Zc3h4 – Zinc finger CCCH domain-containing protein 4, Mus musculus [Q6ZPZ3]

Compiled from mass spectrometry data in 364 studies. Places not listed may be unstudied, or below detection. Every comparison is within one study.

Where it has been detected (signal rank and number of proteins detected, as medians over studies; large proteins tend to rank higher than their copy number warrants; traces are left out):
Pfa1 embryonic fibroblasts; no. 820 of 2800 (1 study)
E0771 cells; no. 1200 of 6000 (1 study)
induced regulatory T cells; no. 1000 of 3800 (1 study)
activated splenocytes; no. 1200 of 5000 (1 study)
blood progenitor cells; no. 1600 of 8300 (1 study)
embryo head; no. 1600 of 7400 (1 study)
colon epithelium (Mus musculus with Citrobacter rodentium); no. 1500 of 6300 (1 study)
Th17 cells; no. 1500 of 6000 (1 study)
cortical cultures; no. 630 of 1100 (1 study)
MH22a cells; no. 1500 of 6300 (1 study)
B cells; no. 1500 of 6000 (3 studies, 1400 to 2200)
preMegE bone marrow progenitors; no. 1300 of 4200 (1 study)
posterior presomitic mesoderm; no. 1700 of 7400 (1 study)
colon epithelial cells; no. 1700 of 6800 (3 studies, 1100 to 2600)
femur; no. 1600 of 6200 (1 study)
pelvis; no. 1600 of 6100 (1 study)
marginal zone B cells; no. 1500 of 4900 (1 study)
splenic marginal zone B cells; no. 1500 of 4900 (1 study)
cortical neurons (Mus musculus with West Nile virus); no. 1500 of 4800 (1 study)
spinal cord macrophages; no. 1900 of 8400 (1 study)
spleen B cells; no. 1700 of 5900 (2 studies, 1400 to 1900)
forearm bone; no. 1800 of 6400 (1 study)
mast cells; no. 1800 of 6600 (1 study)
AML cells; no. 1700 of 5600 (1 study)
fetal liver HSPCs; no. 1400 of 3800 (1 study)
anterior presomitic mesoderm; no. 2000 of 7500 (1 study)
leukemia stem cells; no. 1800 of 6100 (2 studies, 1300 to 2300)
KP-1 cells; no. 1400 of 3600 (1 study)
MutuDC cells; no. 1900 of 6400 (1 study)
preCFU-E bone marrow progenitors; no. 1600 of 4400 (1 study)
lineage-negative bone marrow cells; no. 1500 of 4000 (1 study)
somites; no. 2100 of 7500 (1 study)
CGR8 cells; no. 1900 of 6000 (1 study)
bone marrow monocytes; no. 1500 of 4100 (1 study)
KPK cells; no. 1500 of 3700 (1 study)
T cells; no. 1900 of 6100 (3 studies, 1500 to 2200)
microglia; no. 1900 of 6300 (7 studies, 1100 to 3400)
bone marrow pro/pre-B cells; no. 1600 of 4200 (1 study)
natural killer cells; no. 1700 of 4600 (1 study)
nucleus pulposus; no. 1700 of 4300 (1 study)
hepatoma cells; no. 2400 of 8600 (1 study)
CD4+ T cells; no. 2100 of 7100 (7 studies, 1700 to 3000)
embryonic cerebral cortex; no. 2000 of 6200 (2 studies, 1000 to 3100)
activated B cells; no. 2300 of 7800 (2 studies, 2100 to 2400)
lymph node T cells; no. 2200 of 7000 (1 study)
naive CD4+ T cells; no. 1700 of 3800 (3 studies, 1500 to 2500)
head; no. 2100 of 5800 (1 study)
neural progenitor cells; no. 1900 of 4600 (2 studies, 1600 to 2100)
naive CD8+ T cells; no. 1900 of 4700 (2 studies, 1500 to 2300)
spleen T cells; no. 1600 of 3300 (1 study)
neural retina; no. 2200 of 6200 (2 studies, 1800 to 2600)
cytotoxic T cells; no. 2200 of 6600 (5 studies, 2100 to 2600)
kidney medullary cells; no. 1800 of 4200 (1 study)
pancreatic epithelial cells; no. 2100 of 5400 (1 study)
immortalized bone marrow-derived macrophages; no. 1900 of 4400 (5 studies, 1400 to 2700)
retina; no. 1900 of 4500 (11 studies, middle half 1200 to 2700)
spinal cord stem cell cultures; no. 2000 of 4900 (1 study)
Pfa1 cells; no. 1800 of 4100 (1 study)
olfactory bulb; no. 2100 of 5200 (2 studies, 1900 to 2300)
cecal submucosal edema; no. 1300 of 2100 (1 study)
pancreatic cancer cells; no. 2500 of 7100 (1 study)
skin fibroblasts; no. 2200 of 5400 (1 study)
blood basophils; no. 1800 of 3700 (1 study)
NIH-3T3 cells; no. 2200 of 5300 (6 studies, 910 to 3300)
neural stem cells; no. 1900 of 4000 (3 studies, 1600 to 2200)
BMA3.1A7 cells; no. 2300 of 5500 (1 study)
fibroblasts; no. 2400 of 6400 (2 studies, 1900 to 3000)
glomerulus; no. 2400 of 6300 (3 studies, 2100 to 2800)
CD8+ T cells; no. 2500 of 6600 (13 studies, middle half 2000 to 3000)
peritoneal exudate cells; no. 2100 of 4700 (1 study)
forebrain; no. 2700 of 7600 (1 study)
spinal cord neural stem cells; no. 2300 of 5400 (1 study)
glomeruli; no. 3000 of 9700 (1 study)
embryo; no. 2300 of 5700 (1 study)
embryonic fibroblasts; no. 2500 of 6500 (16 studies, middle half 2200 to 3000)
Hoxb8-FL cells; no. 1600 of 2600 (1 study)
muscle stem cells; no. 2400 of 5900 (2 studies, 2100 to 2800)
primary myoblasts; no. 2300 of 5000 (2 studies, 2200 to 2300)
cortical neurons; no. 2400 of 5800 (6 studies, 1200 to 3300)
spermatogonia; no. 2700 of 7300 (1 study)
ML-1 cells; no. 2700 of 7000 (1 study)
round spermatids; no. 2700 of 7000 (1 study)
intestinal crypts; no. 2100 of 4100 (1 study)
pre-B cells; no. 1800 of 3000 (2 studies, 1500 to 2000)
bone marrow neutrophils; no. 2100 of 4000 (3 studies, 1000 to 2400)
mammary tumor cells; no. 1700 of 2700 (1 study)
intestine; no. 2900 of 7600 (3 studies, 2800 to 4800)
Th2 cells; no. 2800 of 7200 (2 studies, 2200 to 3400)
embryonic stem cells; no. 2400 of 5000 (21 studies, middle half 2200 to 2600)
small intestine; no. 2500 of 5200 (1 study)
mIMCD-3 cells; no. 2500 of 5100 (2 studies, 1800 to 3100)
hepatocytes; no. 2800 of 6600 (3 studies, 1100 to 3900)
inhibitory forebrain neurons; no. 2100 of 3800 (1 study)
blastocyst; no. 2300 of 4400 (3 studies, 2100 to 3000)
cultured hippocampal neurons; no. 2300 of 4400 (1 study)
Neuro-2a cells; no. 2600 of 5500 (2 studies, 2100 to 3100)
dentate gyrus; no. 2400 of 4700 (1 study)
NCU10K cells; no. 2100 of 3600 (1 study)
lung tumor; no. 2500 of 5000 (2 studies, 1500 to 3400)
liver sinusoidal endothelial cells; no. 2800 of 6500 (1 study)
dentate gyrus granule cell layer; no. 2200 of 3700 (1 study)
Ba/F3 cells; no. 2700 of 5300 (2 studies)
spermatocytes; no. 3000 of 7000 (1 study)
cerebellum; no. 3000 of 6300 (6 studies, 2000 to 3800)
kidney glomerulus; no. 3500 of 8800 (1 study)
bone marrow inflammatory monocytes; no. 3100 of 6700 (1 study)
glomerular endothelial cells; no. 2400 of 4000 (1 study)
neuroblastoma tumor; no. 3400 of 8200 (2 studies, 3000 to 3900)
pluripotent stem cells; no. 3200 of 7000 (1 study)
bEnd.3 cells; no. 2800 of 5300 (2 studies, 2700 to 2800)
kidney; no. 2900 of 5900 (7 studies, 2400 to 5000)
B16-F10 cells; no. 3300 of 7400 (1 study)
bone marrow-derived dendritic cells; no. 2200 of 3200 (1 study)
spleen; no. 3300 of 7500 (9 studies, middle half 1800 to 3800)
calvaria; no. 2600 of 4600 (1 study)
skeletal muscle; no. 2800 of 5100 (2 studies, 2100 to 3400)
neocortex; no. 2800 of 5100 (1 study)
lung neutrophils; no. 2400 of 3800 (1 study)
thymus; no. 3400 of 7900 (2 studies, 2700 to 4200)
osteoclasts; no. 2300 of 3400 (1 study)
tendon; no. 2300 of 3600 (1 study)
striatum; no. 3100 of 6500 (3 studies, 3100 to 3200)
pancreas; no. 3500 of 7900 (1 study)
bone marrow-derived macrophages; no. 3100 of 6200 (6 studies, 1500 to 4300)
blood myeloid cells; no. 3100 of 6000 (1 study)
RAW264.7 cells; no. 2900 of 5500 (2 studies, 2800 to 3100)
J774A.1 cells; no. 3100 of 5900 (1 study)
liver endothelial cells; no. 2600 of 4100 (1 study)
cerebral cortex; no. 3400 of 6900 (6 studies, 1300 to 5000)
intestinal organoids; no. 3000 of 5300 (2 studies, 2200 to 3700)
ovary; no. 3400 of 6900 (2 studies, 2800 to 4000)
CLU177 cells; no. 2600 of 4100 (1 study)
peritoneal mast cells; no. 2900 of 4700 (1 study)
gastruloids; no. 3000 of 5000 (1 study)
activated CD4+ T cells; no. 2900 of 4800 (1 study)
LLC cells; no. 3100 of 5500 (1 study)
iKras PDAC cells; no. 3000 of 5100 (1 study)
brain endothelial cells; no. 3400 of 6400 (2 studies, 2100 to 4700)
GT1-7 cells; no. 2800 of 4200 (1 study)
AML12 cells; no. 2700 of 4100 (3 studies, 1900 to 4500)
spinal cord; no. 3600 of 6900 (1 study)
LM3 cells; no. 3300 of 5800 (1 study)
MIN6 cells; no. 4000 of 8300 (1 study)
hippocampus; no. 3600 of 6900 (6 studies, 2200 to 4600)
macrophages; no. 3200 of 5500 (2 studies, 2800 to 3700)
large intestine; no. 3700 of 7300 (1 study)
visceral adipose tissue; no. 4100 of 8700 (1 study)
B16 cells; no. 3300 of 5600 (1 study)
retinal progenitor cells; no. 3100 of 4700 (1 study)
lung; no. 3600 of 6300 (14 studies, middle half 2900 to 4100)
forebrain excitatory neurons; no. 3100 of 4700 (1 study)
cortical GFP-negative cells; no. 3100 of 4700 (1 study)
Paneth cells (Mus musculus with Salmonella enterica); no. 3100 of 4600 (1 study)
pancreatic islets; no. 4200 of 8400 (3 studies, 3000 to 4400)
cardiac outflow tract; no. 3700 of 6200 (1 study)
liver; no. 3700 of 6400 (30 studies, middle half 3300 to 4400)
diaphragm; no. 3700 of 6100 (1 study)
thalamus; no. 4400 of 8800 (1 study)
hippocampal neurons; no. 4300 of 8000 (1 study)
MEF cells; no. 3400 of 5100 (1 study)
subcutaneous adipose tissue; no. 4500 of 8700 (1 study)
small cell lung cancer cells; no. 3600 of 5700 (1 study)
heart; no. 3900 of 6500 (3 studies, 1500 to 4700)
primary neurons; no. 4600 of 9200 (1 study)
IMG microglial cells; no. 4300 of 7700 (2 studies, 4000 to 4600)
lung adenocarcinoma cells; no. 3600 of 5500 (1 study)
subcutaneous white adipose tissue; no. 4200 of 7100 (2 studies, 4100 to 4200)
intestinal epithelial cells; no. 4200 of 7300 (1 study)
Hepa 1-6 cells; no. 3900 of 6100 (2 studies, 2700 to 5100)
γδT17 cells; no. 3900 of 6100 (1 study)
cancer-associated fibroblasts; no. 3700 of 5500 (1 study)
brain; no. 4100 of 6700 (14 studies, middle half 3700 to 4500)
brown adipose tissue; no. 3900 of 6000 (3 studies, 1800 to 4000)
BV-2 cells; no. 3900 of 6200 (3 studies, 1300 to 5400)
astrocytes; no. 4200 of 6800 (2 studies, 3400 to 4900)
gonadal adipose tissue; no. 4100 of 6400 (1 study)
kidney tubules; no. 3900 of 5600 (1 study)
prefrontal cortex; no. 4100 of 6200 (3 studies, 3200 to 4300)
hematopoietic progenitor cells; no. 4300 of 6600 (1 study)
bone marrow; no. 4600 of 7600 (2 studies, 4000 to 5300)
cultured microglia; no. 4500 of 7000 (1 study)
lung fibroblasts; no. 4500 of 7100 (1 study)
stomach; no. 4900 of 8000 (2 studies, 4500 to 5300)
peritoneal macrophages; no. 4600 of 6800 (1 study)
colon; no. 5300 of 8800 (3 studies, 3300 to 5700)
dorsal root ganglion; no. 4900 of 7600 (2 studies, 3700 to 6200)
testis; no. 5500 of 8600 (3 studies, 4800 to 5700)
gonadal white adipocytes; no. 5300 of 7600 (1 study)

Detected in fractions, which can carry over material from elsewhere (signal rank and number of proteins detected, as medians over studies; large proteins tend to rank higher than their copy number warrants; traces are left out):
iKras PDAC cells, RNA-bound proteins (OOPS interface); no. 440 of 2200 (1 study)
brain, nucleus; no. 590 of 3100 (1 study)
early differentiated embryonic stem cells, chromatin; no. 710 of 4200 (1 study)
embryonic stem cells, chromatin; no. 670 of 3400 (4 studies, 560 to 1000)
liver, nucleus; no. 620 of 2800 (1 study)
brain, pericentric heterochromatin; no. 630 of 2800 (1 study)
forebrain excitatory neurons, nucleus; no. 560 of 2100 (1 study)
epiblast stem cells, chromatin; no. 920 of 4000 (1 study)
embryonic stem cells, nuclear extract; no. 980 of 3800 (1 study)
embryonic stem cells, nucleus; no. 1300 of 6700 (1 study)
pluripotent stem cells, chromatin; no. 1400 of 5600 (1 study)
liver, nuclear extract; no. 1600 of 6500 (1 study)
bone marrow, cytoplasm; no. 2000 of 8000 (1 study)
kidney, nuclear extract; no. 2100 of 7200 (1 study)

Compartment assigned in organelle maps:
nucleus, non-chromatin; E14TG2a cells

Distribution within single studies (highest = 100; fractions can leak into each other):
kidney 100, liver 52, brain 45
microglia 100, cultured microglia 13, BV-2 cells 7
small intestine 100, kidney 67, large intestine 65, liver 60, down to stomach 34
fractions of neural stem cells: nucleus 100, cytosol 41, whole 28
cerebellum 100, olfactory bulb 75, septum 50, frontal cortex 47, down to hippocampus 39

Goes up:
blastocysts from C57BL/6J female x PWK/PhJ male mice, cultured in vitro from 8-cell embryos vs full-grown oocytes of C57BL/6J female mice | blastocyst vs full-grown oocyte | quantified only in Blastocyst (n=2)
EpCAM+ colonic epithelial cells sorted from distal colon of C57BL/6 mice | wild-type C. rodentium-attached cells (6 dpi) vs uninfected | 1.4× (n=3)
hippocampus of adult mice | type 2 diabetes (DMSO vehicle) vs healthy control | 2.7× (n=4)
intestinal epithelial cells isolated from the colon of mice | wild-type Citrobacter rodentium infection vs uninfected | 1.5× (n=2)
liver of mice | advanced NASH (fibrotic) vs normal | 2.3× (n=8)
liver of Ldlr-deficient mice | high-fat diet vs regular chow diet, 6 months | 2.2× (n=6)
sorted male germ cells from mouse testis | early pachytene vs zygotene spermatocytes | 1.5× (n=3)

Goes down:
primary B cells from mouse lymph nodes, activated in culture | LPS + IL-4 stimulation vs naive | 1.8× (n=3)
primary B cells from mouse lymph nodes | activated vs naive | 2.2× (n=3)
CD19+ B cells sorted from lymph nodes of adult C57BL/6 mice | LPS and IL-4 (24 h) vs naive | 1.8× (n=3)
CD8+ T cells from wild-type mice | CD3/CD28 stimulation for 48 h vs not stimulated, Foxk1 knockout | 1.5× (n=4)
mouse embryonic fibroblasts and early iPSC colonies during reprogramming with Yamanaka factors | CYLD-deficient vs wild-type, day 3 of reprogramming | 1.6× (n=3)
mouse embryonic fibroblasts and early iPSC colonies during reprogramming with Yamanaka factors | CYLD-deficient vs wild-type, day 4 of reprogramming | 1.5× (n=3)
mouse embryonic fibroblasts and early iPSC colonies during reprogramming with Yamanaka factors | day 3 vs day 0 of reprogramming, CYLD-deficient | 1.5× (n=3)
kidney of C57BL/6J mice | 4 weeks vs 1 week of age | 1.6× (n=10)
pancreatic islets of female mice | beta-cell Vps41 knockout vs floxed control | 2.9× (n=3)
primary hepatocytes isolated from liver of adult male C57BL/6NTac mice and 2D-cultured vs liver of adult male C57BL/6NTac mice | 24 h 2D culture of primary hepatocytes vs whole liver | 3.7× (n=8)
in vitro differentiated Th17 T cells from mouse | Stat3 S727 mutant vs wild type | 5.1× (n=4)

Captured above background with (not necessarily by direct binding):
brain tissue of wild-type and R6/2 Huntington's disease model mice, co-immunoprecipitation | anti-RBM5 rabbit antibody pull-down vs no-antibody control, wild type | 4.7× (n=4)
brain tissue of wild-type and R6/2 Huntington's disease model mice, co-immunoprecipitation | anti-RBM5 mouse antibody pull-down vs no-antibody control, R6/2 model | 5.9× (n=4)
immunoprecipitates from brain hemispheres of newborn (P0) mice | anti-MYT1L pull-down vs IgG control, in wild-type mice | 6.1× (n=3)
immunoprecipitates from brain hemispheres of newborn (P0) mice | anti-MYT1L pull-down vs IgG control, in heterozygous Myt1l mutant mice | 7.7× (n=3)
microcystin-LR bead pull-downs from mouse embryonic fibroblasts | microcystin-LR beads vs empty beads, double knockout cells | 2.2× (n=3)
streptavidin pull-downs of biotinylated proteins from S-phase synchronized mouse NIH3T3 cells | MCM2-TurboID pull-down vs control | quantified only in MCM2 (n=2)
streptavidin pull-downs of biotinylated proteins from S-phase synchronized mouse NIH3T3 cells | POLE3-TurboID pull-down vs control | quantified only in POLE3 (n=2)

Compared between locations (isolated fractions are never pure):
Mus musculus | isolated brain endothelial cells vs full brain tissue | 3.4× higher (n=4)
Mus musculus | cerebellum vs frontal cortex | 1.9× higher (n=8)
Mus musculus | kidney vs brain | 2.2× higher (n=2)
Mus musculus | kidney vs brain | 1.3× lower (n=2)
Mus musculus | liver vs brain | 1.5× lower (n=2)
Mus musculus nuclear extract | lung vs liver, ZT7 | 2× lower (n=3)
Mus musculus | mesangial cells vs endothelial cells | 1.7× lower (n=5)
mouse neural stem cells | nucleus vs whole cell input | 3.5× higher (n=4)
mouse neural stem cells | nucleus vs cytosol | 2.4× higher (n=4)
Mus musculus | sorted mast cells vs total peritoneal exudate cells | 1.9× lower (n=6)
Mus musculus | podocytes vs endothelial cells | 2.1× lower (n=5)

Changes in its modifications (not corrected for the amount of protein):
S1109 phosphorylation (Q6ZPZ3): mouse Ba/F3 pro-B cells expressing JAK2 | ruxolitinib and EPO vs EPO alone, wild-type JAK2 | 1.5× higher (n=4)
S1114 phosphorylation (Q6ZPZ3): mouse 3T3-L1 adipocytes differentiated in culture | TNF vs untreated, both insulin-stimulated | 3.8× lower (n=4)
S1270 phosphorylation (Q6ZPZ3): mouse 3T3-L1 adipocytes differentiated in culture | LY2090314 (100 nM, 20 min) vs DMSO | 1.5× lower (n=4)
S1270 phosphorylation (Q6ZPZ3): mouse 3T3-L1 adipocytes differentiated in culture | chronic insulin vs untreated, both insulin-stimulated | 1.5× higher (n=4)
S1270 phosphorylation (Q6ZPZ3): mouse Ba/F3 pro-B cells expressing JAK2 | EPO vs untreated, wild-type JAK2 | 1.8× lower (n=4)
S1270 phosphorylation (Q6ZPZ3): mouse Ba/F3 pro-B cells expressing JAK2 | ruxolitinib and EPO vs EPO alone, wild-type JAK2 | 2× higher (n=4)
S1270 phosphorylation (Q6ZPZ3): mouse Ba/F3 cells expressing FLT3-ITD with the insertion in the juxtamembrane domain | quizartinib (24 h) vs untreated | 1.9× higher (n=4)
S1270 phosphorylation (Q6ZPZ3): mouse embryonic stem cells (E14TG2a) differentiated towards epiblast-like cells | 72 h of epiblast-like cell induction vs untreated | 1.8× higher (n=4)
S1270 phosphorylation (Q6ZPZ3): Erk1-knockout, Erk2-null mouse embryonic stem cells expressing analogue-sensitive Erk2 Q103A and inducible cRAF-ErT2 | 1-NM-PP1 vs DMSO pretreatment, both with 4OHT induction | 1.4× higher (n=3)
S1270 phosphorylation (Q6ZPZ3): hippocampus of adult male C57BL/6N mice | pilocarpine-induced status epilepticus vs mock treatment, both 4 h after, diazepam given to both | 1.7× lower (n=4)
S1270 and/or S1276 phosphorylation (Q6ZPZ3): quiescent primary lung fibroblasts from mice, grown to confluence in culture | 32 °C vs 37 °C, both in 350 mOsm/l medium | 1.7× higher (n=2)
S1276 phosphorylation (Q6ZPZ3): mouse 3T3-L1 adipocytes differentiated in culture | chronic insulin vs untreated, both insulin-stimulated | 1.5× higher (n=4)
S1276 phosphorylation (Q6ZPZ3): mouse Ba/F3 cells expressing FLT3-ITD with the insertion in the juxtamembrane domain | quizartinib (24 h) vs untreated | 1.7× higher (n=4)
S1276 phosphorylation (Q6ZPZ3): ULK1/ULK2 double knockout mouse embryonic fibroblasts | HBSS starvation (1 h) vs fed DMEM, in ULK1-re-expressing cells | 2.5× lower (n=5)
S159 phosphorylation (Q6ZPZ3): mouse 3T3-L1 adipocytes differentiated in culture | dexamethasone vs untreated, both insulin-stimulated | 1.5× higher (n=4)
S159 phosphorylation (Q6ZPZ3): mouse 3T3-L1 adipocytes differentiated in culture | dexamethasone vs untreated, both unstimulated | 1.7× higher (n=4)
S917 phosphorylation (Q6ZPZ3): mouse Ba/F3 pro-B cells expressing JAK2 | JAK2 V617F vs wild-type JAK2, both untreated | 3.8× lower (n=4)
S917 phosphorylation (Q6ZPZ3): mouse Ba/F3 pro-B cells expressing JAK2 | EPO vs untreated, wild-type JAK2 | 2.4× lower (n=4)
S917 phosphorylation (Q6ZPZ3): mouse Ba/F3 pro-B cells expressing JAK2 | ruxolitinib and EPO vs EPO alone, wild-type JAK2 | 2.4× higher (n=4)
S92 phosphorylation (Q6ZPZ3): mouse Ba/F3 pro-B cells expressing JAK2 | JAK2 V617F vs wild-type JAK2, both untreated | 9.9× lower (n=4)
S92 and/or S94 phosphorylation (Q6ZPZ3): mouse 3T3-L1 adipocytes differentiated in culture | insulin (100 nM, 10 min) vs no insulin, in control cells | 4.6× higher (n=6)
S923 phosphorylation (Q6ZPZ3): mouse 3T3-L1 adipocytes differentiated in culture | insulin (100 nM, 10 min) vs no insulin, in dexamethasone-treated cells | quantified only in dex insulin (n=4)
S94 phosphorylation (Q6ZPZ3): mouse Ba/F3 pro-B cells expressing JAK2 | JAK2 V617F vs wild-type JAK2, both untreated | 9.7× lower (n=4)
T1266 phosphorylation (Q6ZPZ3): Erk1-knockout, Erk2-null mouse embryonic stem cells expressing analogue-sensitive Erk2 Q103A and inducible cRAF-ErT2 | 4OHT induction of cRAF-ErT2 (2 h) vs non-induced, both with DMSO | 1.4× lower (n=3)
T1268 phosphorylation (Q6ZPZ3): ULK1/ULK2 double knockout mouse embryonic fibroblasts | HBSS starvation (1 h) vs fed DMEM, in ULK1-re-expressing cells | 1.6× higher (n=5)
T40 phosphorylation (Q6ZPZ3): mouse 3T3-L1 adipocytes differentiated in culture | dexamethasone vs untreated, both insulin-stimulated | 2.6× higher (n=4)
T40 phosphorylation (Q6ZPZ3): mouse 3T3-L1 adipocytes differentiated in culture | dexamethasone vs untreated, both unstimulated | 2.3× higher (n=4)